Title: Rattus norvegicus NHP2-like protein 1 (Snu13l1) [H7C5X3]

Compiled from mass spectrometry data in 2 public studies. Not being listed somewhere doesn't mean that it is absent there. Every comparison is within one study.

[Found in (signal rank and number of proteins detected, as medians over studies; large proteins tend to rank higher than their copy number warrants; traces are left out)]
INS-1E cells — #4700 of 10000 (1 study)

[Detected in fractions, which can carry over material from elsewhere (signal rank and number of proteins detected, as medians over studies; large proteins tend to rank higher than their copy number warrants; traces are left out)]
INS-1E cells, nucleus — #2400 of 9300 (1 study)

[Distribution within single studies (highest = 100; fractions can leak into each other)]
fractions of INS-1E cells: nucleus 100, membranes 40, whole 30, cytoplasm 29

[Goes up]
liver microsomal fraction of adult male Wistar rats; morphine (10 mg/kg daily, 10 days) vs saline control: 1.7x (n=3)

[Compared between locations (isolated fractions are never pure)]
Rattus norvegicus INS-1E cells; nucleus vs total lysate: 3.1x higher (n=3)